**Bos taurus CATHL5 (Cathelicidin-5)**

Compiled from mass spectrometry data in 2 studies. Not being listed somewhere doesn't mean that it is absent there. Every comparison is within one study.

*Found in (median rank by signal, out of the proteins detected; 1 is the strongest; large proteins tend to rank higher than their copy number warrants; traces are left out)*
- milk somatic cells  no. 71 of 1500 (1 study)
- milk  no. 87 of 410 (1 study)
- milk (Bos mutus with Bos taurus)  no. 170 of 410 (1 study)